Protein composition of purified 80S ribosomes from human Expi293F cells (1 to 203 of 406)

Ribosomes were isolated from Expi293F cells, a suspension-adapted line derived from HEK293, by lysis in high-salt buffer and pelleting through a sucrose cushion. Puromycin was added during lysis. It mimics an aminoacyl-tRNA and releases nascent chains, so the preparation represents empty 80S ribosomes. These served as the reference for ribosome–nascent chain complexes carrying firefly luciferase fragments, which were used to study how proteins fold while they are being made.

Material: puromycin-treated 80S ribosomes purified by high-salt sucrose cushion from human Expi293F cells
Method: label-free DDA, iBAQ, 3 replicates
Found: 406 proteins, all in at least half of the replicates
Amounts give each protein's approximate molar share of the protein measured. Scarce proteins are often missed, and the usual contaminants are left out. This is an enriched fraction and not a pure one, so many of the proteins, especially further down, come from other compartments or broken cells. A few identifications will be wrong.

RPS14 – Small ribosomal subunit protein uS11 — 36000 ppm
RPS18 – Small ribosomal subunit protein uS13 — 36000 ppm
RPS6 – Small ribosomal subunit protein eS6 — 30000 ppm
RPL22 – Large ribosomal subunit protein eL22 — 24000 ppm
RPS3 – Small ribosomal subunit protein uS3 — 24000 ppm
RPS8 – Small ribosomal subunit protein eS8 — 24000 ppm
RPS9 – Small ribosomal subunit protein uS4 — 22000 ppm
RPS3A – Small ribosomal subunit protein eS1 — 21000 ppm
RPSA – Small ribosomal subunit protein uS2 — 21000 ppm
RPL13 – Large ribosomal subunit protein eL13 — 20000 ppm
RPL18 – Large ribosomal subunit protein eL18 — 20000 ppm
RPS11 – Small ribosomal subunit protein uS17 — 19000 ppm
RPS27 – Small ribosomal subunit protein eS27 — 18000 ppm
RPL23A – Large ribosomal subunit protein uL23 — 18000 ppm
RPL26 – Large ribosomal subunit protein uL24 — 18000 ppm
RPS4X – Small ribosomal subunit protein eS4, X isoform — 18000 ppm
RPLP0/RPLP0P6 – Large ribosomal subunit protein uL10 — 17000 ppm
RPL8 – Large ribosomal subunit protein uL2 — 17000 ppm
RPL11 – Large ribosomal subunit protein uL5 — 17000 ppm
RPS5 – Small ribosomal subunit protein uS7 — 16000 ppm
RPL5 – Large ribosomal subunit protein uL18 — 16000 ppm
RPS28 – Small ribosomal subunit protein eS28 — 16000 ppm
RPS25 – Small ribosomal subunit protein eS25 — 16000 ppm
RPL7A – Large ribosomal subunit protein eL8 — 15000 ppm
RPL35A – Large ribosomal subunit protein eL33 — 15000 ppm
RPL27 – Large ribosomal subunit protein eL27 — 14000 ppm
RPS7 – Small ribosomal subunit protein eS7 — 14000 ppm
RPS13 – Small ribosomal subunit protein uS15 — 14000 ppm
RPL30 – Large ribosomal subunit protein eL30 — 14000 ppm
RPL31 – Large ribosomal subunit protein eL31 — 13000 ppm
RPL35 – Large ribosomal subunit protein uL29 — 13000 ppm
RPL14 – Large ribosomal subunit protein eL14 — 13000 ppm
RPL34 – Large ribosomal subunit protein eL34 — 13000 ppm
RPS26/RPS26P11 – Small ribosomal subunit protein eS26 — 12000 ppm
RPS12 – Small ribosomal subunit protein eS12 — 12000 ppm
RPL7 – Large ribosomal subunit protein uL30 — 12000 ppm
RPS16 – Small ribosomal subunit protein uS9 — 12000 ppm
RPL12 – Large ribosomal subunit protein uL11 — 12000 ppm
RACK1 – Small ribosomal subunit protein RACK1 — 12000 ppm
RPL18A – Large ribosomal subunit protein eL20 — 11000 ppm
RPL19 – Large ribosomal subunit protein eL19 — 11000 ppm
RPS15A – Small ribosomal subunit protein uS8 — 11000 ppm
RPS2 – Small ribosomal subunit protein uS5 — 11000 ppm
RPL37A – Large ribosomal subunit protein eL43 — 11000 ppm
RPL36A – Large ribosomal subunit protein eL42 — 11000 ppm
RPLP2 – Large ribosomal subunit protein P2 — 11000 ppm
RPS23 – Small ribosomal subunit protein uS12 — 10000 ppm
RPL6 – Large ribosomal subunit protein eL6 — 9800 ppm
RPL28 – Large ribosomal subunit protein eL28 — 9700 ppm
RPL27A – Large ribosomal subunit protein uL15 — 9500 ppm
RPL13A – Large ribosomal subunit protein uL13 — 9400 ppm
RPL4 – Large ribosomal subunit protein uL4 — 9300 ppm
RPL15 – Large ribosomal subunit protein eL15 — 9300 ppm
RPS21 – Small ribosomal subunit protein eS21 — 9000 ppm
RPL24 – Large ribosomal subunit protein eL24 — 8900 ppm
RPS20 – Small ribosomal subunit protein uS10 — 8700 ppm
RPS19 – Small ribosomal subunit protein eS19 — 8600 ppm
RPL10 – Large ribosomal subunit protein uL16 — 8400 ppm
RPL36 – Large ribosomal subunit protein eL36 — 8200 ppm
RPL29 – Large ribosomal subunit protein eL29 — 8100 ppm
RPL3 – Large ribosomal subunit protein uL3 — 7700 ppm
RPL10A – Large ribosomal subunit protein uL1 — 7600 ppm
RPL23 – Large ribosomal subunit protein uL14 — 7000 ppm
RPLP1 – Large ribosomal subunit protein P1 — 6000 ppm
RPL17 – Large ribosomal subunit protein uL22 — 4800 ppm
YBX1 – Y-box-binding protein 1 — 4600 ppm
RPS15 – Small ribosomal subunit protein uS19 — 4500 ppm
RPL21 – Large ribosomal subunit protein eL21 — 4500 ppm
RPS10 – Small ribosomal subunit protein eS10 — 4300 ppm
HSPA1B/HSPA1A – Heat shock 70 kDa protein 1B — 4100 ppm
RPS24 – Small ribosomal subunit protein eS24 — 4000 ppm
PABPC1 – Polyadenylate-binding protein 1 — 4000 ppm
RPL9 – Large ribosomal subunit protein uL6 — 3200 ppm
RPL32 – Large ribosomal subunit protein eL32 — 3100 ppm
RPS27A – Ubiquitin-ribosomal protein eS31 fusion protein — 2800 ppm
RPL38 – Large ribosomal subunit protein eL38 — 2200 ppm
SERBP1 – SERPINE1 mRNA-binding protein 1 — 2100 ppm
HNRNPC – Heterogeneous nuclear ribonucleoproteins C1/C2 — 1700 ppm
RPS17 – Small ribosomal subunit protein eS17 — 1700 ppm
SRSF6 – Serine/arginine-rich splicing factor 6 — 1200 ppm
PABPC4 – Polyadenylate-binding protein 4 — 1100 ppm
RPS27L – Ribosomal protein eS27-like — 980 ppm
RPL36AL – Ribosomal protein eL42-like — 870 ppm
FAU – Ubiquitin-like FUBI-ribosomal protein eS30 fusion protein — 840 ppm
EIF6 – Eukaryotic translation initiation factor 6 — 780 ppm
ACTG1 – Actin, cytoplasmic 2 — 750 ppm
YBX3 – Y-box-binding protein 3 — 600 ppm
RPL26L1 – Ribosomal protein uL24-like — 490 ppm
SRSF3 – Serine/arginine-rich splicing factor 3 — 440 ppm
SNRPD2 – Small nuclear ribonucleoprotein Sm D2 — 440 ppm
YWHAZ – 14-3-3 protein zeta/delta — 430 ppm
LARP1 – La-related protein 1 — 420 ppm
EIF4A3 – Eukaryotic initiation factor 4A-III — 410 ppm
MOV10 – Helicase MOV-10 — 410 ppm
IGF2BP3 – Insulin-like growth factor 2 mRNA-binding protein 3 — 390 ppm
GYS1 – Glycogen [starch] synthase, muscle — 380 ppm
RBM8A – RNA-binding protein 8A — 350 ppm
RALY – RNA-binding protein Raly — 340 ppm
TUBA1B/TUBA4A – Tubulin alpha-1B chain — 320 ppm
YWHAE – 14-3-3 protein epsilon — 310 ppm
TUBB4B – Tubulin beta-4B chain — 310 ppm
TRA2B – Transformer-2 protein homolog beta — 310 ppm
EEF1A1P5/EEF1A1/EEF1A2 – Putative elongation factor 1-alpha-like 3 — 300 ppm
LIN28B – Protein lin-28 homolog B — 260 ppm
SRSF5 – Serine/arginine-rich splicing factor 5 — 240 ppm
MAGOH/MAGOHB – Protein mago nashi homolog — 240 ppm
DYNLL1 – Dynein light chain 1, cytoplasmic — 230 ppm
SRSF1 – Serine/arginine-rich splicing factor 1 — 210 ppm
UBA52 – Ubiquitin-ribosomal protein eL40 fusion protein — 200 ppm
HNRNPH1 – Heterogeneous nuclear ribonucleoprotein H — 190 ppm
H4C1 – Histone H4 — 170 ppm
HSP90AB1 – Heat shock protein HSP 90-beta — 170 ppm
GAPDH – Glyceraldehyde-3-phosphate dehydrogenase — 170 ppm
SRSF10 – Serine/arginine-rich splicing factor 10 — 170 ppm
RBM4 – RNA-binding protein 4 — 160 ppm
PRDX1 – Peroxiredoxin-1 — 160 ppm
TUBB – Tubulin beta chain — 160 ppm
ERH – Enhancer of rudimentary homolog — 160 ppm
SRSF2 – Serine/arginine-rich splicing factor 2 — 160 ppm
SRSF7 – Serine/arginine-rich splicing factor 7 — 150 ppm
SNRPD3 – Small nuclear ribonucleoprotein Sm D3 — 140 ppm
PYGL – Glycogen phosphorylase, liver form — 140 ppm
ENO1 – Alpha-enolase — 140 ppm
LDHB – L-lactate dehydrogenase B chain — 130 ppm
PCBP2 – Poly(rC)-binding protein 2 — 130 ppm
LARP4 – La-related protein 4 — 130 ppm
SSB – Lupus La protein — 130 ppm
LARP4B – La-related protein 4B — 120 ppm
SRSF4 – Serine/arginine-rich splicing factor 4 — 120 ppm
PA2G4 – Proliferation-associated protein 2G4 — 120 ppm
H2AC20/H2AC18 – Histone H2A type 2-C — 120 ppm
CCT8 – T-complex protein 1 subunit theta — 120 ppm
TXN – Thioredoxin — 110 ppm
HSPA8 – Heat shock cognate 71 kDa protein — 110 ppm
IGF2BP1 – Insulin-like growth factor 2 mRNA-binding protein 1 — 100 ppm
FTH1 – Ferritin heavy chain — 100 ppm
CCT6A – T-complex protein 1 subunit zeta — 96 ppm
HNRNPF – Heterogeneous nuclear ribonucleoprotein F — 95 ppm
DDX39B – Spliceosome RNA helicase DDX39B — 95 ppm
YWHAQ – 14-3-3 protein theta — 93 ppm
ZCCHC3 – Zinc finger CCHC domain-containing protein 3 — 93 ppm
YWHAB – 14-3-3 protein beta/alpha — 92 ppm
H1-2 – Histone H1.2 — 91 ppm
SNRPE – Small nuclear ribonucleoprotein E — 90 ppm
L1RE1 – LINE-1 retrotransposable element ORF1 protein — 89 ppm
MSI2 – RNA-binding protein Musashi homolog 2 — 80 ppm
RAN – GTP-binding nuclear protein Ran — 79 ppm
TCP1 – T-complex protein 1 subunit alpha — 77 ppm
MRPS9 – Small ribosomal subunit protein uS9m — 77 ppm
UPF1 – Regulator of nonsense transcripts 1 — 76 ppm
YWHAG – 14-3-3 protein gamma — 72 ppm
PPIA – Peptidyl-prolyl cis-trans isomerase A — 71 ppm
HSP90AA1 – Heat shock protein HSP 90-alpha — 70 ppm
CCT2 – T-complex protein 1 subunit beta — 69 ppm
NCBP1 – Nuclear cap-binding protein subunit 1 — 68 ppm
PAIP1 – Polyadenylate-binding protein-interacting protein 1 — 64 ppm
GTPBP4 – GTP-binding protein 4 — 64 ppm
EIF4A1/EIF4A2 – Eukaryotic initiation factor 4A-I — 63 ppm
IGF2BP2 – Insulin-like growth factor 2 mRNA-binding protein 2 — 62 ppm
HNRNPA2B1 – Heterogeneous nuclear ribonucleoproteins A2/B1 — 56 ppm
EIF2S3/EIF2S3B – Eukaryotic translation initiation factor 2 subunit 3 — 56 ppm
ATXN2L – Ataxin-2-like protein — 56 ppm
PKM – Pyruvate kinase PKM — 56 ppm
CCT7 – T-complex protein 1 subunit eta — 55 ppm
EIF2S1 – Eukaryotic translation initiation factor 2 subunit 1 — 54 ppm
PFN1 – Profilin-1 — 54 ppm
HNRNPD – Heterogeneous nuclear ribonucleoprotein D0 — 53 ppm
OLA1 – Obg-like ATPase 1 — 53 ppm
HNRNPA1/HNRNPA1L3/HNRNPA1L2 – Heterogeneous nuclear ribonucleoprotein A1 — 53 ppm
EIF2S2 – Eukaryotic translation initiation factor 2 subunit 2 — 53 ppm
HSPA5 – Endoplasmic reticulum chaperone BiP — 53 ppm
SRSF9 – Serine/arginine-rich splicing factor 9 — 52 ppm
SNRPN/SNRPB – Small nuclear ribonucleoprotein-associated protein N — 51 ppm
CCT4 – T-complex protein 1 subunit delta — 50 ppm
SNRPD1 – Small nuclear ribonucleoprotein Sm D1 — 50 ppm
ELAVL1 – ELAV-like protein 1 — 50 ppm
PFDN4 – Prefoldin subunit 4 — 49 ppm
NPM1 – Nucleophosmin — 49 ppm
CALM3/CALM2/CALM1 – Calmodulin-3 — 48 ppm
PFDN1 – Prefoldin subunit 1 — 46 ppm
HNRNPAB – Heterogeneous nuclear ribonucleoprotein A/B — 45 ppm
PRKRA – Interferon-inducible double-stranded RNA-dependent protein kinase activator A — 43 ppm
EIF4G1 – Eukaryotic translation initiation factor 4 gamma 1 — 43 ppm
ZC3H11A – Zinc finger CCCH domain-containing protein 11A — 43 ppm
STAU2 – Double-stranded RNA-binding protein Staufen homolog 2 — 43 ppm
MYL6/MYL6B – Myosin light polypeptide 6 — 43 ppm
TRA2A – Transformer-2 protein homolog alpha — 42 ppm
PFDN5 – Prefoldin subunit 5 — 41 ppm
CCT3 – T-complex protein 1 subunit gamma — 40 ppm
HNRNPK – Heterogeneous nuclear ribonucleoprotein K — 40 ppm
CASC3 – Protein CASC3 — 40 ppm
CNBP – CCHC-type zinc finger nucleic acid binding protein — 39 ppm
SNU13 – NHP2-like protein 1 — 38 ppm
CHTOP – Chromatin target of PRMT1 protein — 37 ppm
SNRNP200 – U5 small nuclear ribonucleoprotein 200 kDa helicase — 37 ppm
PRPS1/PRPS1L1 – Ribose-phosphate pyrophosphokinase 1 — 36 ppm
RSL24D1 – Probable ribosome biogenesis protein RLP24 — 36 ppm
TARBP2 – RISC-loading complex subunit TARBP2 — 36 ppm
ANXA2 – Annexin A2 — 36 ppm
CCT5 – T-complex protein 1 subunit epsilon — 34 ppm
FTL – Ferritin light chain — 34 ppm
EFTUD2 – 116 kDa U5 small nuclear ribonucleoprotein component — 33 ppm
RUVBL2 – RuvB-like 2 — 33 ppm

The list is dominated by core proteins of both the small and large ribosomal subunits, together with the small-subunit-associated scaffold RACK1. Non-ribosomal proteins are far less abundant. They include RNA-binding proteins such as LARP4, ELAVL1, HNRNPA3 and KHSRP, and the translation factors EEF2 and EIF3E, which likely co-purify with ribosomes or bound mRNA. eL38 (RPL38) is quantified well below the other ribosomal proteins, which may reflect limited peptide detection for this small protein rather than a real loss from the ribosome.